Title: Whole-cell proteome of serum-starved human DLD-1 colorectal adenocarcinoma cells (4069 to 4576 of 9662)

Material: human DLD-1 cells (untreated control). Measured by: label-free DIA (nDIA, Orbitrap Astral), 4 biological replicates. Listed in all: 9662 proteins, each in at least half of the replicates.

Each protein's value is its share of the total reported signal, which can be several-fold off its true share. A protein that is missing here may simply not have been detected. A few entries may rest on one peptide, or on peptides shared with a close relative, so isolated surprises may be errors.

gene	protein name	abundance (ppm)
MAPK10	Mitogen-activated protein kinase 10	26
SIPA1L1	Signal-induced proliferation-associated 1-like protein 1	26
TMUB1	Transmembrane and ubiquitin-like domain-containing protein 1	26
TM9SF1	Transmembrane 9 superfamily member 1	26
RMND1	Required for meiotic nuclear division protein 1 homolog	26
TRAPPC12	Trafficking protein particle complex subunit 12	26
RBM15B	Putative RNA-binding protein 15B	26
AGPAT3	1-acyl-sn-glycerol-3-phosphate acyltransferase gamma	26
HAUS4	HAUS augmin-like complex subunit 4	26
MT-ND4	NADH-ubiquinone oxidoreductase chain 4	26
VTI1B	Vesicle transport through interaction with t-SNAREs homolog 1B	26
AP1S3	AP-1 complex subunit sigma-3	26
STX16	Syntaxin-16	25
XPC	DNA repair protein complementing XP-C cells	25
SLU7	Pre-mRNA-splicing factor SLU7	25
MT-CYB	Cytochrome b	25
MRPS26	Small ribosomal subunit protein mS26	25
ADAM17	Disintegrin and metalloproteinase domain-containing protein 17	25
SH3PXD2B	SH3 and PX domain-containing protein 2B	25
NBAS	NBAS subunit of NRZ tethering complex	25
NVL	Nuclear valosin-containing protein-like	25
TLE3	Transducin-like enhancer protein 3	25
ARHGAP32	Rho GTPase-activating protein 32	25
GLE1	mRNA export factor GLE1	25
DYNC2H1	Cytoplasmic dynein 2 heavy chain 1	25
SCRN2	Secernin-2	25
PTPMT1	Phosphatidylglycerophosphatase and protein-tyrosine phosphatase 1	25
GTSE1	G2 and S phase-expressed protein 1	25
LIMCH1	LIM and calponin homology domains-containing protein 1	25
QSOX1	Sulfhydryl oxidase 1	25
KANK2	KN motif and ankyrin repeat domain-containing protein 2	25
UPF3B	Regulator of nonsense transcripts 3B	25
PPP2CB	Serine/threonine-protein phosphatase 2A catalytic subunit beta isoform	25
COQ8A	Atypical kinase COQ8A, mitochondrial	25
MRPS24	Small ribosomal subunit protein uS3m	25
AJUBA	LIM domain-containing protein ajuba	25
SNX29	Sorting nexin-29	25
RBM7	RNA-binding protein 7	25
AAMDC	Mth938 domain-containing protein	25
PPP1R9A	Neurabin-1	25
GOLGA3	Golgin subfamily A member 3	25
FKBP10	Peptidyl-prolyl cis-trans isomerase FKBP10	25
TRIM32	E3 ubiquitin-protein ligase TRIM32	25
P3H2	Prolyl 3-hydroxylase 2	25
PLK1	Serine/threonine-protein kinase PLK1	25
AGGF1	Angiogenic factor with G patch and FHA domains 1	25
HIRIP3	HIRA-interacting protein 3	25
RAC3	Ras-related C3 botulinum toxin substrate 3	25
ZCCHC9	Zinc finger CCHC domain-containing protein 9	25
XPO6	Exportin-6	25
GID8	Glucose-induced degradation protein 8 homolog	25
TRIM56	E3 ubiquitin-protein ligase TRIM56	25
PDPK2P	Putative 3-phosphoinositide-dependent protein kinase 2	25
ZNF593	Zinc finger protein 593	25
TBC1D2	TBC1 domain family member 2A	25
SRP19	Signal recognition particle 19 kDa protein	25
KNSTRN	Small kinetochore-associated protein	25
OXSM	3-oxoacyl-[acyl-carrier-protein] synthase, mitochondrial	25
SYNRG	Synergin gamma	25
CDCA8	Borealin	25
MFSD10	Major facilitator superfamily domain-containing protein 10	25
RPP40	Ribonuclease P protein subunit p40	25
CCDC9	Coiled-coil domain-containing protein 9	25
DOCK9	Dedicator of cytokinesis protein 9	25
GGPS1	Geranylgeranyl pyrophosphate synthase	25
SMC5	Structural maintenance of chromosomes protein 5	25
TUSC2	Tumor suppressor candidate 2	25
ADNP2	Activity-dependent neuroprotector homeobox protein 2	25
MED14	Mediator of RNA polymerase II transcription subunit 14	25
PHF3	PHD finger protein 3	25
TNRC18	Trinucleotide repeat-containing gene 18 protein	25
SPNS1	Protein spinster homolog 1	25
CCDC97	Coiled-coil domain-containing protein 97	25
LCMT1	Leucine carboxyl methyltransferase 1	25
COG8	Conserved oligomeric Golgi complex subunit 8	25
FIBP	Acidic fibroblast growth factor intracellular-binding protein	25
NADSYN1	Glutamine-dependent NAD(+) synthetase	25
EIF4E2	Eukaryotic translation initiation factor 4E type 2	25
CTCF	Transcriptional repressor CTCF	25
CTTNBP2NL	CTTNBP2 N-terminal-like protein	25
TDP2	Tyrosyl-DNA phosphodiesterase 2	25
YJU2	Splicing factor YJU2	25
EPB41L4A	Band 4.1-like protein 4A	25
AKAP8L	A-kinase anchor protein 8-like	25
TFDP1	Transcription factor Dp-1	25
CCDC137	Coiled-coil domain-containing protein 137	25
DOLK	Dolichol kinase	25
DDX55	ATP-dependent RNA helicase DDX55	25
VPS53	Vacuolar protein sorting-associated protein 53 homolog	25
CYTH2	Cytohesin-2	24
HAGH	Hydroxyacylglutathione hydrolase, mitochondrial	24
ERAP2	Endoplasmic reticulum aminopeptidase 2	24
STX8	Syntaxin-8	24
PTRH1	Peptidyl-tRNA hydrolase	24
RABEP1	Rab GTPase-binding effector protein 1	24
NDC80	Kinetochore protein NDC80 homolog	24
PML	Protein PML	24
PIP4P1	Type 1 phosphatidylinositol 4,5-bisphosphate 4-phosphatase	24
MARS2	Methionine--tRNA ligase, mitochondrial	24
DCP1A	mRNA-decapping enzyme 1A	24
USE1	Vesicle transport protein USE1	24
RBMS2	RNA-binding motif, single-stranded-interacting protein 2	24
BCL7C	B-cell CLL/lymphoma 7 protein family member C	24
ARRDC1	Arrestin domain-containing protein 1	24
CETN1	Centrin-1	24
NR2C2AP	Nuclear receptor 2C2-associated protein	24
AKT1	RAC-alpha serine/threonine-protein kinase	24
UGT8	2-hydroxyacylsphingosine 1-beta-galactosyltransferase	24
POLR3A	DNA-directed RNA polymerase III subunit RPC1	24
RIOK1	Serine/threonine-protein kinase RIO1	24
CRBN	Protein cereblon	24
ANKRD22	Ankyrin repeat domain-containing protein 22	24
GPD1L	Glycerol-3-phosphate dehydrogenase 1-like protein	24
CHMP6	Charged multivesicular body protein 6	24
NME2P1	Putative nucleoside diphosphate kinase	24
AGRN	Agrin	24
C1orf122	Uncharacterized protein C1orf122	24
MECP2	Methyl-CpG-binding protein 2	24
ABCB4	Phosphatidylcholine translocator ABCB4	24
MSN	Moesin	24
PARG	Poly(ADP-ribose) glycohydrolase	24
NUP42	Nucleoporin NUP42	24
GATB	Glutamyl-tRNA(Gln) amidotransferase subunit B, mitochondrial	24
CHML	Rab proteins geranylgeranyltransferase component A 2	24
IRF3	Interferon regulatory factor 3	24
PMF1	Polyamine-modulated factor 1	24
TIMM23	Mitochondrial import inner membrane translocase subunit Tim23	24
MB21D2	Nucleotidyltransferase MB21D2	24
FEZ2	Fasciculation and elongation protein zeta-2	24
KIF21A	Kinesin-like protein KIF21A	24
PGM2L1	Glucose 1,6-bisphosphate synthase	24
MPHOSPH8	M-phase phosphoprotein 8	24
ARFGEF2	Brefeldin A-inhibited guanine nucleotide-exchange protein 2	24
BRI3BP	BRI3-binding protein	24
CD55	Complement decay-accelerating factor	24
ERI3	ERI1 exoribonuclease 3	24
KIAA2013	Uncharacterized protein KIAA2013	24
NDUFA3	NADH dehydrogenase [ubiquinone] 1 alpha subcomplex subunit 3	24
BABAM1	BRISC and BRCA1-A complex member 1	24
ELMO3	Engulfment and cell motility protein 3	24
C10orf67	Uncharacterized protein C10orf67, mitochondrial	24
BRAT1	Integrator complex assembly factor BRAT1	24
STXBP1	Syntaxin-binding protein 1	24
SHKBP1	SH3KBP1-binding protein 1	24
FSAF1	40S small subunit processome assembly factor 1	24
MYCBP2	E3 ubiquitin-protein ligase MYCBP2	24
PDRG1	p53 and DNA damage-regulated protein 1	24
UBR1	E3 ubiquitin-protein ligase UBR1	24
RFK	Riboflavin kinase	24
DDX31	ATP-dependent DNA helicase DDX31	24
DPH1	2-(3-amino-3-carboxypropyl)histidine synthase subunit 1	24
SZRD1	SUZ RNA-binding domain-containing	24
SIPA1L3	Signal-induced proliferation-associated 1-like protein 3	24
YIPF6	Protein YIPF6	24
CENPB	Major centromere autoantigen B	24
FTO	Alpha-ketoglutarate-dependent dioxygenase FTO	24
SMN1	Survival motor neuron protein	24
MALT1	Mucosa-associated lymphoid tissue lymphoma translocation protein 1	24
PLCB4	1-phosphatidylinositol 4,5-bisphosphate phosphodiesterase beta-4	24
ACP2	Lysosomal acid phosphatase	24
SP140L	Nuclear body protein SP140-like protein	24
ELP6	Elongator complex protein 6	24
RELCH	RAB11-binding protein RELCH	24
MAN1B1	Endoplasmic reticulum mannosyl-oligosaccharide 1,2-alpha-mannosidase	24
PPP1R2B	Protein phosphatase inhibitor 2 family member B	24
NUDT10	Diphosphoinositol polyphosphate phosphohydrolase 3-alpha	24
LGMN	Legumain	24
GABARAPL1	Gamma-aminobutyric acid receptor-associated protein-like 1	24
NAA30	N-alpha-acetyltransferase 30	23
TASOR	Protein TASOR	23
TBC1D17	TBC1 domain family member 17	23
CHCHD4	Mitochondrial intermembrane space import and assembly protein 40	23
SLC25A20	Mitochondrial carnitine/acylcarnitine carrier protein	23
TRMT11	tRNA (guanine(10)-N(2))-methyltransferase TRMT11	23
DMAC2L	ATP synthase subunit s, mitochondrial	23
MZT2B	Mitotic-spindle organizing protein 2B	23
NSD2	Histone-lysine N-methyltransferase NSD2	23
GLB1L2	Beta-galactosidase-1-like protein 2	23
CNOT11	CCR4-NOT transcription complex subunit 11	23
CHMP2B	Charged multivesicular body protein 2b	23
DNAH6	Dynein axonemal heavy chain 6	23
NDUFAF1	Complex I intermediate-associated protein 30, mitochondrial	23
RANBP17	Ran-binding protein 17	23
RBM38	RNA-binding protein 38	23
DMD	Dystrophin	23
TIMM22	Mitochondrial import inner membrane translocase subunit Tim22	23
SUGP1	SURP and G-patch domain-containing protein 1	23
KRT20	Keratin, type I cytoskeletal 20	23
KIDINS220	Kinase D-interacting substrate of 220 kDa	23
HAUS6	HAUS augmin-like complex subunit 6	23
TACC2	Transforming acidic coiled-coil-containing protein 2	23
GSKIP	GSK3B-interacting protein	23
PPP1R2	Protein phosphatase inhibitor 2	23
TTI1	TELO2-interacting protein 1 homolog	23
CDKAL1	Threonylcarbamoyladenosine tRNA methylthiotransferase	23
RPUSD2	Pseudouridylate synthase RPUSD2	23
BRCC3	Lys-63-specific deubiquitinase BRCC36	23
NFIA	Nuclear factor 1 A-type	23
CPD	Carboxypeptidase D	23
DCUN1D4	DCN1-like protein 4	23
TMEM209	Transmembrane protein 209	23
NEU1	Sialidase-1	23
YEATS4	YEATS domain-containing protein 4	23
PCLAF	PCNA-associated factor	23
STEAP3	Metalloreductase STEAP3	23
LRRFIP2	Leucine-rich repeat flightless-interacting protein 2	23
MAP2K6	Dual specificity mitogen-activated protein kinase kinase 6	23
RXRB	Retinoic acid receptor RXR-beta	23
SUDS3	Sin3 histone deacetylase corepressor complex component SDS3	23
EHHADH	Peroxisomal bifunctional enzyme	23
SATB2	DNA-binding protein SATB2	23
MEAF6	Chromatin modification-related protein MEAF6	23
SPG21	Maspardin	23
MTHFR	Methylenetetrahydrofolate reductase (NADPH)	23
PIP4K2A	Phosphatidylinositol 5-phosphate 4-kinase type-2 alpha	23
ARIH1	E3 ubiquitin-protein ligase ARIH1	23
LAMC1	Laminin subunit gamma-1	23
CRYBG3	Very large A-kinase anchor protein	23
NEPRO	Nucleolus and neural progenitor protein	23
PPP1R9B	Neurabin-2	23
SMAD4	Mothers against decapentaplegic homolog 4	23
SAP130	Histone deacetylase complex subunit SAP130	23
SSU72	RNA polymerase II subunit A C-terminal domain phosphatase SSU72	23
MAPKAPK2	MAP kinase-activated protein kinase 2	23
ADD2	Beta-adducin	23
AKTIP	AKT-interacting protein	23
ARHGEF12	Rho guanine nucleotide exchange factor 12	23
NDUFS6	NADH dehydrogenase [ubiquinone] iron-sulfur protein 6, mitochondrial	23
MCCC1	Methylcrotonoyl-CoA carboxylase subunit alpha, mitochondrial	23
GTF2E2	Transcription initiation factor IIE subunit beta	23
GALNT6	Polypeptide N-acetylgalactosaminyltransferase 6	23
MAP3K2	Mitogen-activated protein kinase kinase kinase 2	23
COMMD5	COMM domain-containing protein 5	23
MED4	Mediator of RNA polymerase II transcription subunit 4	23
PEX1	Peroxisomal ATPase PEX1	23
RAC2	Ras-related C3 botulinum toxin substrate 2	23
APTX	Aprataxin	23
INTS10	Integrator complex subunit 10	23
HACL1	2-hydroxyacyl-CoA lyase 1	23
SCAF8	SR-related and CTD-associated factor 8	23
SCAMP1	Secretory carrier-associated membrane protein 1	23
RAP2B	Ras-related protein Rap-2b	23
C17orf75	Protein Njmu-R1	23
AASS	Alpha-aminoadipic semialdehyde synthase, mitochondrial	23
VMP1	Vacuole membrane protein 1	23
MMS22L	Protein MMS22-like	23
PROSER2	Proline and serine-rich protein 2	23
KGD4	Alpha-ketoglutarate dehydrogenase component 4	23
FASTKD2	FAST kinase domain-containing protein 2, mitochondrial	23
TAX1BP1	Tax1-binding protein 1	23
HMCES	Abasic site processing protein HMCES	23
TMEM256	Transmembrane protein 256	23
ZNF592	Zinc finger protein 592	23
TMEM135	Transmembrane protein 135	23
STAT5A	Signal transducer and activator of transcription 5A	23
WDR89	WD repeat-containing protein 89	23
AURKAIP1	Small ribosomal subunit protein mS38	23
TOX3	TOX high mobility group box family member 3	23
AKAP1	A-kinase anchor protein 1, mitochondrial	23
PDXP	Chronophin	23
TTC17	Tetratricopeptide repeat protein 17	23
SRFBP1	Serum response factor-binding protein 1	23
TBC1D5	TBC1 domain family member 5	23
RTN4IP1	NAD(P)H oxidoreductase RTN4IP1, mitochondrial	23
ABAT	4-aminobutyrate aminotransferase, mitochondrial	23
RSRC1	Serine/Arginine-related protein 53	23
NFYB	Nuclear transcription factor Y subunit beta	23
GPHN	Gephyrin	23
RETREG3	Reticulophagy regulator 3	23
SCAF1	Splicing factor, arginine/serine-rich 19	23
MYO5C	Unconventional myosin-Vc	23
RABEPK	Rab9 effector protein with kelch motifs	23
TPBG	Trophoblast glycoprotein	23
KTI12	Protein KTI12 homolog	23
MGAT2	Alpha-1,6-mannosyl-glycoprotein 2-beta-N-acetylglucosaminyltransferase	23
DDX28	Probable ATP-dependent RNA helicase DDX28	23
TSPYL1	Testis-specific Y-encoded-like protein 1	23
HIP1	Huntingtin-interacting protein 1	23
NGDN	Neuroguidin	23
HELZ2	3'-5' exoribonuclease HELZ2	23
AMFR	E3 ubiquitin-protein ligase AMFR	22
PTPN9	Tyrosine-protein phosphatase non-receptor type 9	22
EPB41L5	Band 4.1-like protein 5	22
PTGR2	Prostaglandin reductase 2	22
LDLR	Low-density lipoprotein receptor	22
CTDSPL2	CTD small phosphatase-like protein 2	22
CENPH	Centromere protein H	22
TBC1D23	TBC1 domain family member 23	22
UBXN6	UBX domain-containing protein 6	22
UBP1	Upstream-binding protein 1	22
RNGTT	mRNA-capping enzyme	22
DHRS7B	Dehydrogenase/reductase SDR family member 7B	22
GPR89A/GPR89B	Golgi pH regulator A	22
FIGNL1	Fidgetin-like protein 1	22
ACYP2	Acylphosphatase-2	22
CMC1	COX assembly mitochondrial protein homolog	22
RNASET2	Ribonuclease T2	22
VPS26C	Vacuolar protein sorting-associated protein 26C	22
SCFD2	Sec1 family domain-containing protein 2	22
TMEM165	Putative divalent cation/proton antiporter TMEM165	22
PLSCR1	Phospholipid scramblase 1	22
CROCC	Rootletin	22
AGPAT2	1-acyl-sn-glycerol-3-phosphate acyltransferase beta	22
MT-ND1	NADH-ubiquinone oxidoreductase chain 1	22
EML3	Echinoderm microtubule-associated protein-like 3	22
ERCC3	General transcription and DNA repair factor IIH helicase/translocase subunit XPB	22
PHC3	Polyhomeotic-like protein 3	22
RBM33	RNA-binding protein 33	22
RAB20	Ras-related protein Rab-20	22
NOA1	Nitric oxide-associated protein 1	22
PPP4R2	Serine/threonine-protein phosphatase 4 regulatory subunit 2	22
HLA-B	HLA class I histocompatibility antigen, B alpha chain	22
OCRL	Inositol polyphosphate 5-phosphatase OCRL	22
GXYLT1	Glucoside xylosyltransferase 1	22
INPP4B	Inositol polyphosphate 4-phosphatase type II	22
RAB12	Ras-related protein Rab-12	22
PPP3CC	Serine/threonine-protein phosphatase 2B catalytic subunit gamma isoform	22
NBEAL2	Neurobeachin-like protein 2	22
DYNLT3	Dynein light chain Tctex-type 3	22
TMED3	Transmembrane emp24 domain-containing protein 3	22
TP53BP2	Apoptosis-stimulating of p53 protein 2	22
RIOK3	Serine/threonine-protein kinase RIO3	22
ALDH1L1	Cytosolic 10-formyltetrahydrofolate dehydrogenase	22
HSD17B8	(3R)-3-hydroxyacyl-CoA dehydrogenase	22
SYF2	Pre-mRNA-splicing factor SYF2	22
TRAPPC2L	Trafficking protein particle complex subunit 2-like protein	22
TGFBRAP1	Transforming growth factor-beta receptor-associated protein 1	22
ZWINT	Outer kinetochore KNL1 complex subunit ZWINT	22
GK	Glycerol kinase	22
POLR3B	DNA-directed RNA polymerase III subunit RPC2	22
EIF1AD	Probable RNA-binding protein EIF1AD	22
SYNJ1	Synaptojanin-1	22
PIAS2	E3 SUMO-protein ligase PIAS2	22
AKAP13	A-kinase anchor protein 13	22
ARAF	Serine/threonine-protein kinase A-Raf	22
EHBP1L1	EH domain-binding protein 1-like protein 1	22
COMMD9	COMM domain-containing protein 9	22
SURF2	Surfeit locus protein 2	22
SFXN4	Sideroflexin-4	22
SARS2	Serine--tRNA ligase, mitochondrial	22
HAUS5	HAUS augmin-like complex subunit 5	22
DUS2	tRNA-dihydrouridine(20) synthase [NAD(P)+]-like	22
NAA35	N-alpha-acetyltransferase 35, NatC auxiliary subunit	22
AP3S2	AP-3 complex subunit sigma-2	22
GGA1	ADP-ribosylation factor-binding protein GGA1	22
ZNF346	Zinc finger protein 346	22
CDC20	Cell division cycle protein 20 homolog	22
BDH2	Dehydrogenase/reductase SDR family member 6	22
C1orf52	UPF0690 protein C1orf52	22
EPB41	Protein 4.1	22
HSBP1	Heat shock factor-binding protein 1	22
SKIC3	Superkiller complex protein 3	22
CDH17	Cadherin-17	22
BAD	Bcl2-associated agonist of cell death	22
RBX1	E3 ubiquitin-protein ligase RBX1	22
MED30	Mediator of RNA polymerase II transcription subunit 30	22
FBXO3	F-box only protein 3	22
LIMD1	LIM domain-containing protein 1	22
POLE	DNA polymerase epsilon catalytic subunit A	22
ARHGEF18	Rho guanine nucleotide exchange factor 18	22
SMG8	Nonsense-mediated mRNA decay factor SMG8	22
ZDHHC13	Palmitoyltransferase ZDHHC13	22
ELMO2	Engulfment and cell motility protein 2	22
ADGRG1	Adhesion G-protein coupled receptor G1	22
CDC34	Ubiquitin-conjugating enzyme E2 R1	22
BCKDHB	2-oxoisovalerate dehydrogenase subunit beta, mitochondrial	22
CCNH	Cyclin-H	22
RAB17	Ras-related protein Rab-17	22
MED10	Mediator of RNA polymerase II transcription subunit 10	22
PPIP5K2	Inositol hexakisphosphate and diphosphoinositol-pentakisphosphate kinase 2	22
ZNF280C	Zinc finger protein 280C	22
PAK4	Serine/threonine-protein kinase PAK 4	22
STAMBPL1	AMSH-like protease	22
ETFDH	Electron transfer flavoprotein-ubiquinone oxidoreductase, mitochondrial	22
LGALSL	Galectin-related protein	22
ALG6	Dolichyl pyrophosphate Man9GlcNAc2 alpha-1,3-glucosyltransferase	22
EP400	E1A-binding protein p400	22
ADO	2-aminoethanethiol dioxygenase	22
LONP2	Lon protease homolog 2, peroxisomal	22
EPS8	Epidermal growth factor receptor kinase substrate 8	21
ATP5MC2	ATP synthase F(0) complex subunit C2, mitochondrial	21
SMIM20	Small integral membrane protein 20	21
NSMCE4A	Non-structural maintenance of chromosomes element 4 homolog A	21
REEP3	Receptor expression-enhancing protein 3	21
CHCHD5	Coiled-coil-helix-coiled-coil-helix domain-containing protein 5	21
TIMM10	Mitochondrial import inner membrane translocase subunit Tim10	21
ALAD	Delta-aminolevulinic acid dehydratase	21
SPRYD7	SPRY domain-containing protein 7	21
MACO1	Macoilin	21
TXNIP	Thioredoxin-interacting protein	21
YIPF4	Protein YIPF4	21
MRTFB	Myocardin-related transcription factor B	21
GPATCH8	G patch domain-containing protein 8	21
ANXA9	Annexin A9	21
ACADS	Short-chain specific acyl-CoA dehydrogenase, mitochondrial	21
SQLE	Squalene monooxygenase	21
GTF2H4	General transcription factor IIH subunit 4	21
TXNDC9	Thioredoxin domain-containing protein 9	21
CUL7	Cullin-7	21
PMS2	Mismatch repair endonuclease PMS2	21
ATG101	Autophagy-related protein 101	21
PIP4K2B	Phosphatidylinositol 5-phosphate 4-kinase type-2 beta	21
UBL7	Ubiquitin-like protein 7	21
NT5DC3	5'-nucleotidase domain-containing protein 3	21
SETX	Probable helicase senataxin	21
DNMBP	Dynamin-binding protein	21
CCDC59	Thyroid transcription factor 1-associated protein 26	21
TBC1D24	TBC1 domain family member 24	21
CBLL1	E3 ubiquitin-protein ligase Hakai	21
THAP11	THAP domain-containing protein 11	21
PRKCE	Protein kinase C epsilon type	21
HOXB9	Homeobox protein Hox-B9	21
DDX19B	ATP-dependent RNA helicase DDX19B	21
RRM2B	Ribonucleoside-diphosphate reductase subunit M2 B	21
IQGAP3	Ras GTPase-activating-like protein IQGAP3	21
MFN1	Mitofusin-1	21
NFIC	Nuclear factor 1 C-type	21
AIG1	Androgen-induced gene 1 protein	21
MRPS5	Small ribosomal subunit protein uS5m	21
USP3	Ubiquitin carboxyl-terminal hydrolase 3	21
RXRA	Retinoic acid receptor RXR-alpha	21
SLC35D1	Nucleotide sugar transporter SLC35D1	21
MAD1L1	Mitotic spindle assembly checkpoint protein MAD1	21
SYNJ2	Synaptojanin-2	21
INTS12	Integrator complex subunit 12	21
DHX37	Probable ATP-dependent RNA helicase DHX37	21
SPECC1	Cytospin-B	21
CCNB2	G2/mitotic-specific cyclin-B2	21
USP13	Ubiquitin carboxyl-terminal hydrolase 13	21
MED27	Mediator of RNA polymerase II transcription subunit 27	21
ADAM15	Disintegrin and metalloproteinase domain-containing protein 15	21
AKT2	RAC-beta serine/threonine-protein kinase	21
TSEN15	tRNA-splicing endonuclease subunit Sen15	21
COQ5	2-methoxy-6-polyprenyl-1,4-benzoquinol methylase, mitochondrial	21
GGA3	ADP-ribosylation factor-binding protein GGA3	21
MOB2	MOB kinase activator 2	21
ERCC2	General transcription and DNA repair factor IIH helicase subunit XPD	21
STXBP6	Syntaxin-binding protein 6	21
SLC33A1	Acetyl-coenzyme A transporter 1	21
FHL3	Four and a half LIM domains protein 3	21
LLGL1	Lethal(2) giant larvae protein homolog 1	21
SIL1	Nucleotide exchange factor SIL1	21
MACC1	Metastasis-associated in colon cancer protein 1	21
NF2	Merlin	21
HS1BP3	HCLS1-binding protein 3	21
CLDN12	Claudin-12	21
GTF2A1	Transcription initiation factor IIA subunit 1	21
HIKESHI	Protein Hikeshi	21
MRPS14	Small ribosomal subunit protein uS14m	21
HAUS8	HAUS augmin-like complex subunit 8	21
FBXO4	F-box only protein 4	21
HPS6	BLOC-2 complex member HPS6	21
AURKB	Aurora kinase B	21
TCEAL4	Transcription elongation factor A protein-like 4	21
STRN4	Striatin-4	21
PINX1	PIN2/TERF1-interacting telomerase inhibitor 1	21
KIF1A	Kinesin-like protein KIF1A	21
CNNM3	Metal transporter CNNM3	21
SEC11C	Signal peptidase complex catalytic subunit SEC11C	21
ABCB10	ATP-binding cassette sub-family B member 10, mitochondrial	21
APAF1	Apoptotic protease-activating factor 1	21
IAH1	Isoamyl acetate-hydrolyzing esterase 1 homolog	21
PMS1	PMS1 protein homolog 1	21
MKRN2	E3 ubiquitin-protein ligase makorin-2	21
APPL2	DCC-interacting protein 13-beta	21
MYO9B	Unconventional myosin-IXb	21
SEPHS2	Selenide, water dikinase 2	21
NOS1AP	Carboxyl-terminal PDZ ligand of neuronal nitric oxide synthase protein	21
C6orf132	Uncharacterized protein C6orf132	21
PTCD1	Pentatricopeptide repeat-containing protein 1, mitochondrial	21
STBD1	Starch-binding domain-containing protein 1	21
ABHD6	Monoacylglycerol lipase ABHD6	21
ATCAY	Caytaxin	21
WDR44	WD repeat-containing protein 44	21
APLP2	Amyloid beta precursor like protein 2	21
CDK6	Cyclin-dependent kinase 6	21
NUMBL	Numb-like protein	21
RHOBTB3	Rho-related BTB domain-containing protein 3	21
PRKCA	Protein kinase C alpha type	21
IKBKB	Inhibitor of nuclear factor kappa-B kinase subunit beta	21
NSMCE1	Non-structural maintenance of chromosomes element 1 homolog	21
MSH6	DNA mismatch repair protein Msh6	21
CHMP1B	Charged multivesicular body protein 1b	21
BICD1	Protein bicaudal D homolog 1	21
GGCX	Vitamin K-dependent gamma-carboxylase	21
YTHDF1	YTH domain-containing family protein 1	21
INIP	SOSS complex subunit C	21
NAB2	NGFI-A-binding protein 2	21
ITPR2	Inositol 1,4,5-trisphosphate-gated calcium channel ITPR2	21
MAP7D1	MAP7 domain-containing protein 1	20
TBC1D1	TBC1 domain family member 1	20
POU2F1	POU domain, class 2, transcription factor 1	20
TAF2	Transcription initiation factor TFIID subunit 2	20
ELF1	ETS-related transcription factor Elf-1	20
G6PC3	Glucose-6-phosphatase 3	20
NGLY1	Peptide-N(4)-(N-acetyl-beta-glucosaminyl)asparagine amidase	20
YIF1B	Protein YIF1B	20
CHAC2	Glutathione-specific gamma-glutamylcyclotransferase 2	20
LDLRAP1	Low density lipoprotein receptor adapter protein 1	20
CTU1	Cytoplasmic tRNA 2-thiolation protein 1	20
CRABP2	Cellular retinoic acid-binding protein 2	20
GATC	Glutamyl-tRNA(Gln) amidotransferase subunit C, mitochondrial	20
LUM	Lumican	20
PLEKHM2	Pleckstrin homology domain-containing family M member 2	20
DSCC1	Sister chromatid cohesion protein DCC1	20
FPGT	Fucose-1-phosphate guanylyltransferase	20
GCSH	Glycine cleavage system H protein, mitochondrial	20
TOM1L2	TOM1-like protein 2	20